Title: Uncharacterized protein (PF3D7_1207000) in Plasmodium falciparum

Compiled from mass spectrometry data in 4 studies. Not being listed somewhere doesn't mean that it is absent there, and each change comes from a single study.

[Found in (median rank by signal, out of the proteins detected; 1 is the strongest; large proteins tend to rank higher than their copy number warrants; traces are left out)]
* gametocytes  #1400 of 4300 (1 study)
* cultured cells (Plasmodium falciparum with Homo sapiens)  #1300 of 2500 (1 study)
* cultured cells  #1800 of 3800 (2 studies, 1700 to 1800)
* asexual blood stage (Plasmodium falciparum with Homo sapiens)  #2500 of 5900 (1 study)

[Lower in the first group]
* DPL deletion vs wild type, day 6 — Plasmodium falciparum IGP2 gametocytes in cultured human red blood cells — 2.2× (n=4)
* DPL deletion vs wild type, day 9 — Plasmodium falciparum IGP2 gametocytes in cultured human red blood cells — 3.8× (n=4)
* DPL deletion vs wild type, day 12 — Plasmodium falciparum IGP2 gametocytes in cultured human red blood cells — 4.3× (n=4)